== PRE2 Proteasome subunit beta type-5, Saccharomyces cerevisiae ==

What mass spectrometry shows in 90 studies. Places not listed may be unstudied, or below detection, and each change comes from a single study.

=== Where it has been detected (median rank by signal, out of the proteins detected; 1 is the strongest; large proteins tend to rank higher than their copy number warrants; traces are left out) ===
* meiotic cells  #680 of 2600 (1 study)
* cultured cells  #810 of 3000 (79 studies, middle half 690 to 990)
* colonies  #1300 of 2500 (1 study)

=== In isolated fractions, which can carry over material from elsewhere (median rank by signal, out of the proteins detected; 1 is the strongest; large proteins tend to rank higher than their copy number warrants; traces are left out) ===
* cultured cells, cytosol  #600 of 2600 (1 study)
* cultured cells, insoluble fraction  #690 of 2800 (1 study)

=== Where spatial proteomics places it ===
* proteasome  yeast cells
* proteasome catalytic subunit  yeast cells

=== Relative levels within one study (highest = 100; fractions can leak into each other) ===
* fractions of cultured cells: whole 100, crude membranes 42, carbonate-washed membranes 27, ER membranes, Rtn1 immunoisolation 13
* fractions of cultured cells: cytosol 100, 1,000 g pellet 45, 3,000 g pellet 39, 6,000 g pellet 28, down to 12,000 g pellet 17

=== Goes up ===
* 42 °C for 60 min vs 25 °C, Hsf1-depleted Msn2/4-deleted cells, in Saccharomyces cerevisiae cells: 1.8-fold (n=3)
* 37 °C for 60 min vs 25 °C, Hsf1-depleted Msn2/4-deleted cells, in Saccharomyces cerevisiae cells: 1.9-fold (n=3)
* Hsf1 depletion with Msn2/Msn4 deletion vs wild type, at 37 °C for 60 min, in Saccharomyces cerevisiae cells: 1.7-fold (n=3)
* prior heat shock vs no heat shock, 1 h glucose starvation, in haploid Saccharomyces cerevisiae cells grown in SCD medium: 2.8-fold (n=4)
* prior heat shock vs no heat shock, 20 h glucose starvation, in haploid Saccharomyces cerevisiae cells grown in SCD medium: 2.4-fold (n=4)
* prior heat shock vs no heat shock, 1 h glucose starvation with antimycin A, in haploid Saccharomyces cerevisiae cells grown in SCD medium: 1.8-fold (n=4)
* 37 °C vs 23 °C in wild type, in mitochondria isolated from Saccharomyces cerevisiae YPH499 cells: 1.6-fold (n=4)

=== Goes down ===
* rpn4 deletion vs wild type, both untreated, in wild-type Saccharomyces cerevisiae cells grown in SCD medium: 1.6-fold (n=4)
* 0.45 mM H2O2 (15 min) vs untreated, monosome fraction, in sucrose gradient fractions of formaldehyde-crosslinked cytoplasmic extracts from Saccharomyces cerevisiae BY4741 cells: 2.1-fold (n=4)
* 10 mM 3-AT (15 min) vs untreated, monosome fraction, in sucrose gradient fractions of formaldehyde-crosslinked cytoplasmic extracts from Saccharomyces cerevisiae BY4741 cells: 2.8-fold (n=4)
* oleate vs glucose as carbon source, in whole cells of Saccharomyces cerevisiae strain BY4741: 2-fold (n=4)

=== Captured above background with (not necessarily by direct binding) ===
* HA-PUB1 WT pull-down vs background control pull-down, in anti-HA pull-downs from Saccharomyces cerevisiae cell lysates: 5.1-fold (n=5)
* HA-PUB1 mutant N pull-down vs background control pull-down, in anti-HA pull-downs from Saccharomyces cerevisiae cell lysates: 2.6-fold (n=5)
* eGFP-Atg8 pull-down (wild-type Ede1) vs untagged control, in anti-GFP pull-downs from rapamycin-treated Saccharomyces cerevisiae cells: 2-fold (n=4)
* Mcm4-GFP pull-down vs untagged control, both untreated, in GFP-trap pull-downs from Saccharomyces cerevisiae W303 cells: 3.2-fold (n=4)
* Mcm4-GFP pull-down vs untagged control, both with MMS, in GFP-trap pull-downs from Saccharomyces cerevisiae W303 cells: 5.1-fold (n=3)

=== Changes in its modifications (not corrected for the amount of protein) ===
* S51 phosphorylation (P30656): rim15 deletion vs wild type, both treated with rapamycin for 1 h, in Saccharomyces cerevisiae cells grown in synthetic dextrose complete medium: 4.9-fold lower (n=3)
* S51 phosphorylation (P30656): nitrogen starvation vs exponential growth, wild type, in Saccharomyces cerevisiae wild-type cells grown in synthetic dextrose complete medium: 2-fold lower (n=6)
* S9 phosphorylation (P30656): rapamycin for 1 h vs untreated, in npr1 deletion cells, in Saccharomyces cerevisiae cells grown in synthetic dextrose complete medium: 1.6-fold lower (n=3)
* S9 phosphorylation (P30656): nitrogen starvation vs exponential growth, wild type, in Saccharomyces cerevisiae wild-type cells grown in synthetic dextrose complete medium: 5.7-fold lower (n=6)